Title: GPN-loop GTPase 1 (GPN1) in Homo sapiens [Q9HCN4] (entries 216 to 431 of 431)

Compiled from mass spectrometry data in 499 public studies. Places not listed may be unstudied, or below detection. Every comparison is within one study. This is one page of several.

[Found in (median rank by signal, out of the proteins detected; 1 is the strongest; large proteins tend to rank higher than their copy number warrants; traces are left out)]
  mesenchymal stem cells	#4100 of 6900 (2 studies, 3800 to 4300)
  cancer-associated fibroblasts	#4000 of 6700 (2 studies, 3600 to 4400)
  MFM223 and MDA-MB-231 cells	#4100 of 6900 (1 study)
  cortical organoids	#3800 of 6100 (1 study)
  MNT-1 cells	#3700 of 5800 (2 studies, 2500 to 5000)
  Flp-In T-REx 293 cells	#4500 of 8300 (1 study)
  ME-1 cells	#3700 of 5800 (1 study)
  SW620 cells	#4100 of 6800 (3 studies, 3800 to 4300)
  OV231 cells	#4200 of 7200 (1 study)
  UT-7 cells	#3800 of 5900 (1 study)
  Panc 10.05 cells	#3700 of 5500 (1 study)
  SD-1 cells	#3700 of 5700 (1 study)
  SIG-M5 cells	#3800 of 5800 (1 study)
  Hep3B2.1-7 cells	#4000 of 6600 (1 study)
  ML-2 cells	#3800 of 5800 (1 study)
  cerebral organoids	#4200 of 7200 (2 studies, 4000 to 4400)
  embryoid bodies	#4300 of 7200 (1 study)
  EOL-1 cells	#3800 of 5900 (1 study)
  SK-MEL-28 cells	#5200 of 11000 (1 study)
  LGG275 astrocytoma cells	#3700 of 5300 (1 study)
  SK-N-BE(2) cells (Homo sapiens with Human alphaherpesvirus 3)	#3800 of 5600 (1 study)
  pancreatic cancer cells	#4200 of 7000 (2 studies, 4000 to 4500)
  luminal progenitor cells	#3800 of 5800 (1 study)
  placenta barrier model	#4200 of 7000 (1 study)
  double-positive cells	#3800 of 5800 (1 study)
  midbrain organoids	#4000 of 6300 (1 study)
  NCI-H1975 cells	#4500 of 7900 (1 study)
  mobilized peripheral blood CD34+ cells	#4600 of 8300 (1 study)
  A549 cells (Homo sapiens with Influenza B virus)	#3700 of 5300 (1 study)
  iPSC-derived cardiac cells	#4200 of 6800 (1 study)
  RS4;11 cells	#3900 of 5800 (1 study)
  MM6 cells	#3900 of 5900 (1 study)
  293T cells	#4500 of 7600 (1 study)
  brain microvascular endothelial cells	#4100 of 6500 (2 studies, 3400 to 4900)
  hESC-derived organoids	#4300 of 7200 (1 study)
  organotypic epidermis	#4200 of 6700 (1 study)
  SNU-C5 cells (Homo sapiens with Escherichia coli)	#4900 of 9100 (1 study)
  iPSC-derived cardiomyocytes	#4800 of 8800 (2 studies, 3600 to 6100)
  293T cells (Homo sapiens with Severe acute respiratory syndrome coronavirus 2)	#4500 of 7600 (1 study)
  SNU-C5 cells	#4600 of 8000 (1 study)
  RC-K8 cells	#4600 of 7800 (1 study)
  LNCaP AI cells	#4300 of 6700 (1 study)
  neurons	#3900 of 5800 (1 study)
  CD34+ hematopoietic stem/progenitor cells	#4400 of 7000 (1 study)
  DKFZ-BT40 cells	#3900 of 5600 (1 study)
  colon organoids	#4600 of 7500 (1 study)
  cultured cancer cells	#4800 of 8300 (1 study)
  AsPC-1 cells	#4300 of 6700 (1 study)
  bone marrow mesenchymal stromal cells	#4000 of 5800 (1 study)
  sperm	#4400 of 6800 (2 studies, 3400 to 5400)
  osteoblasts	#4500 of 7100 (1 study)
  U251 cells	#4300 of 6600 (2 studies, 3400 to 5300)
  H441 cells	#4700 of 7600 (1 study)
  BT-549 cells	#4700 of 7500 (1 study)
  iPSC-derived retinal pigment epithelium	#4700 of 7600 (1 study)
  WM239A cells	#4600 of 7100 (1 study)
  colorectal tumor	#4900 of 8000 (2 studies, 3000 to 6800)
  Calu-3 cells (Homo sapiens with Severe acute respiratory syndrome coronavirus 2)	#4700 of 7500 (2 studies, 4700 to 4800)
  tumor	#4300 of 6200 (1 study)
  A549 cells (Homo sapiens with Simian adenovirus Y25 with Severe acute respiratory syndrome coronavirus 2)	#4400 of 6400 (1 study)
  pericytes	#4400 of 6500 (1 study)
  induced neurons	#5000 of 8100 (2 studies, 3600 to 6300)
  KM12C cells	#4600 of 6800 (1 study)
  NCI-H1568 cells	#4700 of 7200 (1 study)
  KYSE-270 cells	#5100 of 8300 (1 study)
  glioblastoma cells	#4700 of 7200 (3 studies, 2400 to 6500)
  colon goblet cells	#4600 of 6800 (1 study)
  metastatic pancreatic ductal adenocarcinoma tumor	#4700 of 7000 (1 study)
  MAST109 cells	#5200 of 8700 (1 study)
  KM12 cells	#4600 of 6700 (1 study)
  medulloblastoma	#4800 of 7200 (1 study)
  Huh7 cells (Homo sapiens with Severe acute respiratory syndrome coronavirus 2)	#4900 of 7600 (1 study)
  iPSC-derived astrocytes (Homo sapiens with JC polyomavirus)	#4900 of 7600 (1 study)
  EBC-1 cells	#4800 of 7100 (1 study)
  iPSC-derived dopaminergic neurons	#5400 of 8800 (1 study)
  1BR3-hTERT cells	#5000 of 7400 (1 study)
  TT cells	#5300 of 8100 (1 study)
  melanoma	#5000 of 7400 (2 studies, 5000 to 5100)
  LS180 cells	#6200 of 11000 (1 study)
  cholangiocytes	#5200 of 7500 (1 study)
  iPSC-derived neuronal cells	#5200 of 7600 (1 study)
  valve interstitial cells	#5200 of 7600 (1 study)
  MEL202 R625G-DEG cells	#5400 of 7900 (1 study)
  NCI-H660 cells	#6000 of 9500 (1 study)
  head and neck squamous cell carcinoma tumor	#5900 of 9200 (1 study)
  ARPE-19 cells	#5700 of 8300 (1 study)
  KCNR cells	#5900 of 8700 (1 study)
  iPSC-derived macrophages	#6100 of 9100 (1 study)
  foreskin fibroblasts	#6100 of 9000 (1 study)
  Mast97 cells	#6000 of 8700 (1 study)
  kidney tubular epithelial cells	#6300 of 9200 (1 study)
  D283 Med cells	#6400 of 9600 (1 study)
  MDA-MB-468 cells	#7300 of 11000 (1 study)

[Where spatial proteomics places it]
  cytosol	U2OS cells, HEK293 cells, CFBE41o- cells
  cytosol, including cytoskeleton	MCF7 cells

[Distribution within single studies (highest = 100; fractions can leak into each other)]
  Kasumi-1 cells 100, OCI-AML5 cells 94, U-937 cells 93, PLB-985 cells 83, down to SKM-1 cells 43
  HLF cells 100, HLE cells 96, SNU-182 cells 76, HuH-6 cells 68, down to HepG2 cells 45
  A431 cells 100, K562 cells 91, SK-MEL-147 cells 80, Jurkat cells 77, down to MCF7 cells 39
  HLF cells 100, HLE cells 96, SNU-182 cells 77, PH5CM-LTb1 cells 71, down to HepG2 cells 45
  fractions of neural stem cells: cytosol 100, whole 86, nucleus 37

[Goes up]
  EBV infection (2 days) vs uninfected, in primary B cells isolated from human peripheral blood and cultured: 1.3× (n=3)
  TNFa-mix vs untreated, in human Caco-2 cells: 1.9× (n=6)
  MG132 vs DMSO in cysteine-free medium, in human HEK293T cells: 1.8× (n=4)
  elesclomol with CuCl2 vs vehicle (DMSO), in human HT-1080 fibrosarcoma cells: 1.3× (n=3)
  iPSC 201B7 vs parental dermal fibroblasts, in human induced pluripotent stem cells 201B7 vs human dermal fibroblasts HDF1388 in culture: 2.6× (n=3)
  chronic BRAF-inhibitor resistant vs parental, both DMSO-treated, in human K029A melanoma cells: 1.6× (n=3)
  classical Hodgkin lymphoma cells vs small lymphocytic lymphoma cells, in laser-microdissected cells from FFPE lymph node tissue of a patient with composite lymphoma: 4.3× (n=4, technical repeats)
  Zika virus Pf13 (48 h) vs mock-infected, in human primary myoblasts from quadriceps muscle: quantified only in Pf13 48 h (n=3)

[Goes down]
  PeS-9 (4 µM, 4 h) vs DMSO vehicle, in human 22Rv1 prostate cancer cells: 1.5× (n=3)
  cortical organoids (IDMA medium) vs undifferentiated iPSCs, in 10-week cortical organoids differentiated from human induced pluripotent stem cells vs human induced pluripotent stem cells (UCLiOO017-A-1 line): 1.8× (n=3)
  doxycycline-induced EWSR1-FLI1 knockdown vs untreated, in human EW-22 Ewing sarcoma cells with doxycycline-inducible EWSR1-FLI1 shRNA: 1.6× (n=3)
  HSV-1 infection 48 h vs 0 h, in human gingival fibroblasts cultured in vitro: 1.8× (n=3)
  HSV-1 infection 72 h vs 0 h, in human gingival fibroblasts cultured in vitro: 1.6× (n=3)
  narciclasine (24 h) vs DMSO, in human HMC3 microglial cells: 2.1× (n=3)
  PSTK knockout vs wild type, both treated with BSO, in human HT-1080 cells: 2.1× (n=5)
  BSO vs untreated, in PSTK knockout cells, in human HT-1080 cells: 1.9× (n=5)
  PHD2 and GSTP1 double knockout vs control, in human HT29 colorectal cancer cells: 1.8× (n=3)
  day 7 vs day 0 of differentiation, in human imBMEP-A immortalized bone marrow erythroid progenitor cells: 1.6× (n=8)
  Ngn2-induced neurons (18 days) vs hiPSCs, in human hiPSC-derived Ngn2-induced neurons vs human hiPSCs: 2.3× (n=2)
  day 4 vs day 0 of neuronal differentiation, in H9 human embryonic stem cells differentiating into induced neurons by NGN2 induction: 1.3× (n=2)
  day 6 vs day 0 of neuronal differentiation, in H9 human embryonic stem cells differentiating into induced neurons by NGN2 induction: 1.4× (n=2)
  day 12 vs day 0 of neuronal differentiation, in H9 human embryonic stem cells differentiating into induced neurons by NGN2 induction: 1.3× (n=2)
  9 days of differentiation vs undifferentiated iPSCs, in human iPSC-derived NGN2-induced glial-free excitatory neurons (igNeurons) differentiated from iPSCs: 4× (n=3)
  day 40 neurons vs undifferentiated iPSCs, in human iPSC-derived NGN2-induced glial-free excitatory neurons (igNeurons) differentiated from iPSCs: 4.9× (n=3)
  day 7 of neuronal induction vs undifferentiated iPSCs, in human iPSC-derived cells carrying doxycycline-inducible NGN2, cultured feeder-free: 1.9× (n=3)
  day 14 of neuronal induction vs undifferentiated iPSCs, in human iPSC-derived cells carrying doxycycline-inducible NGN2, cultured feeder-free: 2.4× (n=3)
  day 17 of differentiation vs day 0, in human induced pluripotent stem cells differentiated into keratinocytes in culture: 1.6× (n=5)
  day 3 of neuronal differentiation vs undifferentiated iPSCs, in human KOLF2.1J iPSCs differentiated into neurons in culture: 1.7× (n=5)
  day 7 of neuronal differentiation vs undifferentiated iPSCs, in human KOLF2.1J iPSCs differentiated into neurons in culture: 2.4× (n=5)
  day 10 of neuronal differentiation vs undifferentiated iPSCs, in human KOLF2.1J iPSCs differentiated into neurons in culture: 2.5× (n=5)
  day 14 of neuronal differentiation vs undifferentiated iPSCs, in human KOLF2.1J iPSCs differentiated into neurons in culture: 2.6× (n=5); this study has 2 more such comparisons
  day 5 vs day 0 of doxycycline-induced NGN3 differentiation, in human NGN3-inducible iPSC-derived neurons (NGN3m line) differentiated in culture: 1.8× (n=3)
  day 5 vs day 3 of doxycycline-induced NGN3 differentiation, in human NGN3-inducible iPSC-derived neurons (NGN3m line) differentiated in culture: 2.3× (n=3)
  day 4 of differentiation vs day 0 iPSCs, in human Ff-I01 iPSCs differentiated into hepatocyte-like cells in 2D culture: 2.3× (n=2)
  day 7 of differentiation vs day 0 iPSCs, in human Ff-I01 iPSCs differentiated into hepatocyte-like cells in 2D culture: 2.5× (n=3)
  day 9 of differentiation vs day 0 iPSCs, in human Ff-I01 iPSCs differentiated into hepatocyte-like cells in 2D culture: 2.3× (n=3)
  day 11 of differentiation vs day 0 iPSCs, in human Ff-I01 iPSCs differentiated into hepatocyte-like cells in 2D culture: 2.6× (n=3); this study has 3 more such comparisons
  pitavastatin (24 h) vs DMSO, in BRAF-inhibitor resistant cells, in human K029A melanoma cells: 1.3× (n=3)
  PMA vs untreated, in SNORD127-inactivated cells, in human K562 cells with SNORD127 gene inactivated: 1.6× (n=3)
  LNCaP prostate cancer cells vs benign RWPE-1 cells, both in MEM, in human LNCaP prostate cancer cells vs human RWPE-1 benign prostate epithelial cells: 1.8× (n=3)
  10 nM R1881 vs ethanol vehicle, in human LNCaP cells grown in charcoal-stripped serum medium: 1.5× (n=3)
  day 15 of differentiation vs day 0, wild type, in human LUHMES cells differentiated towards neurons in culture: 2.9× (n=3)
  tamoxifen-resistant (TAMR) vs parental, both serum-starved and unstimulated, in human MCF7 breast cancer cells: 2× (n=3)
  palbociclib (7 days) vs DMSO, in serum-containing medium, in human MDA-MB-231 breast cancer cells: 1.3× (n=2)
  JPH203 vs untreated, in human MIA PaCa-2 pancreatic cancer cells: 1.3× (n=3)
  PMA vs untreated, in human MO3.13 oligodendroglial cell line: 1.5× (n=3)
  day 10 vs day 1 of differentiation, without IGF1, in primary human myotubes differentiated in culture from skeletal muscle myoblasts in serum-free medium: 1.6× (n=4)
  day 10 vs day 1 of differentiation, with IGF1, in primary human myotubes differentiated in culture from skeletal muscle myoblasts in serum-free medium: 1.5× (n=4)
  neural progenitor cells vs pluripotent stem cells, in neural progenitor cells differentiated from human induced pluripotent stem cells vs human induced pluripotent stem cells: 1.9× (n=6)
  500 nM brequinar (7 days) vs DMSO, in human PaTu-8902 pancreatic cancer cells: 1.8× (n=3)
  5 uM brequinar (7 days) vs DMSO, in human PaTu-8902 pancreatic cancer cells: 1.6× (n=3)
  day 3 vs day 0 of neuronal induction, 2D culture, in human ReNcell neural stem cells differentiated into neurons: 1.6× (n=2)
  day 18 vs day 0 of neuronal induction, 2D culture, in human ReNcell neural stem cells differentiated into neurons: 1.6× (n=2)
  enlarged cells vs contact-inhibited cells, both in palbociclib for 6 days, in human RPE1 cells arrested in G1 with palbociclib: 1.6× (n=3)
  FT671 vs DMSO, undifferentiated, in human SH-SY5Y neuroblastoma cells: 1.6× (n=3)
  retinoic acid in 10% FBS for 6 days vs undifferentiated, in human SH-SY5Y neuroblastoma cells: 1.6× (n=3)
  retinoic acid then retinoic acid plus TPA in 10% FBS for 6 days vs undifferentiated, in human SH-SY5Y neuroblastoma cells: 1.8× (n=3)
  retinoic acid then retinoic acid plus TPA in 3% FBS for 6 days vs undifferentiated, in human SH-SY5Y neuroblastoma cells: 1.5× (n=3)
  hypoxia vs normoxia, both at pH 6.4, in human SW1222 colorectal cancer cells: 1.6× (n=3)
  Semliki Forest virus infection vs mock, in human THP-1 cells: 5.7× (n=4)
  MVA infection (12 h) vs mock-infected (12 h), in PMA-differentiated human THP-1 macrophages: 1.4× (n=2)

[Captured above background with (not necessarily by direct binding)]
  GFP-RPB1 pull-down vs blocked beads, UV-irradiated wild-type cells, in GFP-Trap pull-downs from human cells expressing GFP-RPB1: 680× (n=4)
  BioID2-CRBN pull-down vs control, in streptavidin pull-downs of biotinylated proteins from cultured human epithelial cells expressing BioID2 constructs: 2.1× (n=5)
  RAF1 K375M-TurboID vs GFP-TurboID, both in full medium, in streptavidin pull-downs of biotinylated proteins from human cells with doxycycline-inducible TurboID fusions: 2.3× (n=3)
  RAF1 K375M-TurboID vs GFP-TurboID, both serum starved for 20 h, in streptavidin pull-downs of biotinylated proteins from human cells with doxycycline-inducible TurboID fusions: 3.3× (n=3)
  RAF1 catalytic domain-TurboID vs GFP-TurboID, both in full medium, in streptavidin pull-downs of biotinylated proteins from human cells with doxycycline-inducible TurboID fusions: 4.3× (n=3)
  RAF1 catalytic domain-TurboID vs GFP-TurboID, both serum starved for 20 h, in streptavidin pull-downs of biotinylated proteins from human cells with doxycycline-inducible TurboID fusions: 5× (n=3)
  RAF1 catalytic domain-TurboID vs GFP-TurboID, both amino acid starved for 30 min, in streptavidin pull-downs of biotinylated proteins from human cells with doxycycline-inducible TurboID fusions: 4.7× (n=3)
  PIH1D1 BioID vs EGFP BioID, with FBS, in streptavidin pull-downs of BioID-labelled proteins from human Flp-In T-REx 293 cells: 3× (n=3)
  PIH1D1 BioID vs EGFP BioID, starvation, in streptavidin pull-downs of BioID-labelled proteins from human Flp-In T-REx 293 cells: 5.3× (n=3)
  RPAP3 BioID vs EGFP BioID, starvation, in streptavidin pull-downs of BioID-labelled proteins from human Flp-In T-REx 293 cells: 2.3× (n=3)
  UXT BioID vs EGFP BioID, with FBS, in streptavidin pull-downs of BioID-labelled proteins from human Flp-In T-REx 293 cells: 6.4× (n=3)
  UXT BioID vs EGFP BioID, starvation, in streptavidin pull-downs of BioID-labelled proteins from human Flp-In T-REx 293 cells: 6.9× (n=3)
  One-STrEP-LGP2 pull-down vs One-STrEP-Cherry pull-down, in Strep-tag pull-downs from human HEK293 cells: quantified only in LGP2 bait (n=3)
  BirA*-FLAG-HDLBP induced (doxycycline) vs uninduced, both with biotin, in streptavidin pull-downs of biotinylated proteins from human HEK293 Flp-In T-REx cells carrying BirA*-FLAG-HDLBP: quantified only in HDLBP BioID (n=2)
  FLAG-POLR3B wild type pull-down vs empty FLAG vector, both with riluzole, in anti-FLAG pull-downs from human HEK293 cells transfected with FLAG-tagged constructs: quantified only in WT riluzole (n=3)
  FLAG-POLR3B R103H pull-down vs empty FLAG vector, both with riluzole, in anti-FLAG pull-downs from human HEK293 cells transfected with FLAG-tagged constructs: quantified only in R103H riluzole (n=3)
  FLAG-POLR3B wild type pull-down vs empty FLAG vector, 11 h, in anti-FLAG pull-downs from human HEK293 cells transfected with FLAG-tagged constructs: quantified only in WT 11 h (n=3)
  anti-TOMM20 antibody vs control IgG, in antibody-guided proximity-labeling pull-downs from human HEK293T cells: 5.9× (n=3)
  GFP-TRIB3 N-terminal deletion pull-down vs GFP alone, in anti-GFP pull-downs from human HEK293T cells transiently expressing GFP-fusion proteins: 5.8× (n=3)
  HA-NS1 (F103/M106, G184) pull-down vs untransfected control, in anti-HA pull-downs from human HEK293T cells: quantified only in NS1 FM/G (n=4)
  wild-type envelope pull-down vs control pull-down, in anti-FLAG pull-downs from human Huh7 cells expressing FLAG-tagged dengue virus envelope protein: quantified only in Huh7 WT E (n=3)
  Flag-UBL3 pull-down vs Flag empty vector, in anti-FLAG pull-downs from human MDA-MB-231 cells: quantified only in Flag-UBL3 (n=3)
  anti-BCOR pull-down vs rabbit IgG, DMSO-treated cells, in RIME pull-downs from human OCI-Ly7 lymphoma cells: quantified only in BCOR DMSO (n=4)
  GFP-WDR34 wild type pull-down vs GFP alone, in GFP-Trap pull-downs from human RPE1 WDR34 knockout cells stably expressing GFP-tagged proteins: 3.2× (n=2)
  StcE E447D pull-down vs unenriched lysate, in StcE E447D mucin pull-downs from human SK-BR-3 breast cancer cell lysate vs human SK-BR-3 breast cancer cell lysate: 12× (n=3)
  HA-RPB3 pull-down vs untagged control pull-down, in anti-HA pull-downs of the chromatin fraction from human U2OS SPT6-AID cells: quantified only in HA-RPB3 control (n=3)
  MX2-TurboID fusion vs TurboID released from MX2 (T2A control), no interferon, in streptavidin pull-downs of biotinylated proteins from human U87-MG cells expressing doxycycline-induced MX2 constructs with TurboID: 4× (n=4)
  MX2-TurboID fusion vs TurboID released from MX2 (T2A control), both infected with HSV-1, in streptavidin pull-downs of biotinylated proteins from human U87-MG cells expressing doxycycline-induced MX2 constructs with TurboID: 2.7× (n=4)

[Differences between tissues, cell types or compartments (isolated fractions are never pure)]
  nucleus vs cytosol, resting cells, in Homo sapiens CD4+ T cells: 4.2× lower (n=3)
  membrane/organelle fraction vs cytosol, resting cells, in Homo sapiens CD4+ T cells: 3.1× lower (n=3)
  nuclear fraction vs cytoplasmic fraction, in Homo sapiens HEK293F cells: 3× lower (n=4)
  Huh-7 Lunet hepatoma cells vs HEK293 cells, in Homo sapiens: 1.6× lower (n=4)
  nucleus vs whole cell input, in human neural stem cells: 2.3× lower (n=4)
  nucleus vs cytosol, in human neural stem cells: 2.7× lower (n=4)

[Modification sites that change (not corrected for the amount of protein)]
  S301 phosphorylation (Q9HCN4): 10% serum (10 min) vs untreated, in human DLD-1 cells: 3.6× higher (n=4)
  S314 phosphorylation (Q9HCN4): MRTX1257 (24 h) vs DMSO, in human NCI-H358 lung cancer cells: 1.5× lower (n=4)
  S314 phosphorylation (Q9HCN4): Salmonella infection (30 min) vs uninfected, in human HCT116 cells: 1.9× higher (n=3)
  S314 phosphorylation (Q9HCN4): activation for 6 h vs unstimulated, in human Jurkat T cells: 2.5× higher (n=3)
  S314 phosphorylation (Q9HCN4): activation for 18 h vs unstimulated, in human Jurkat T cells: 3.8× higher (n=3)
  S314 phosphorylation (Q9HCN4): 500 nM HSND80 (4 h) vs DMSO, in human MDA-MB-231 breast cancer cells: 2.8× lower (n=4)
  S314 phosphorylation (Q9HCN4): z-VAD-FMK added to carfilzomib vs carfilzomib alone, in human MM.1S multiple myeloma cells: 3.5× higher (n=3)
  S314 phosphorylation (Q9HCN4): cisplatin for 24 h vs untreated, V5 control cells, in human OVCAR5 ovarian cancer cells: 1.9× lower (n=4)
  S314 phosphorylation (Q9HCN4): 2 µM rosiglitazone vs solvent control, in differentiated human SGBS adipocytes at day 12: 22× higher (n=4)
  S314 phosphorylation (Q9HCN4): differentiated adipocytes (solvent) vs preadipocytes, in differentiated human SGBS adipocytes at day 12 vs human SGBS preadipocytes: 16× lower (n=4)
  S314 phosphorylation (Q9HCN4): SCF (8 min) vs untreated, in human skin-derived mast cells cultured from skin: 3× higher (n=3)
  S314 phosphorylation (Q9HCN4): SCF (30 min) vs untreated, in human skin-derived mast cells cultured from skin: 5.3× higher (n=3)
  S314 phosphorylation (Q9HCN4): SCF (8 min) vs untreated, in human skin-derived mast cells cultured from foreskin tissue: 3× higher (n=3)
  S314 phosphorylation (Q9HCN4): SCF (30 min) vs untreated, in human skin-derived mast cells cultured from foreskin tissue: 5.3× higher (n=3)
  S314 phosphorylation (Q9HCN4): 4 days vs 0 min of differentiation, in human pluripotent stem cells differentiating into cerebral organoids: 1.4× lower (n=4)
  S314 phosphorylation (Q9HCN4): lipid-tethered Siglec-9 glycopolypeptide vs vehicle, both with LPS for 5 min, in CMAS knockout THP-1 macrophages stimulated with LPS: 1.3× higher (n=3)
  S314 and/or S320 phosphorylation (Q9HCN4): vvDD-IL2 vaccinia virus infection vs mock, in human PANC-1 pancreatic carcinoma cells: 1.6× higher (n=4)
  T308 phosphorylation (Q9HCN4): 10% serum (10 min) vs untreated, in human HepG2 cells: 39× higher (n=4)
  T308 phosphorylation (Q9HCN4): 500 nM HSND80 (4 h) vs DMSO, in human MDA-MB-231 breast cancer cells: 2.4× lower (n=4)
  T340 phosphorylation (Q9HCN4): okadaic acid vs untreated, in human retinal pigment epithelial cells: 1.4× lower (n=3)
  T340 phosphorylation (Q9HCN4): 10 µM L41 (72 h) vs untreated, in human U251 glioblastoma cells: 1.8× lower (n=4)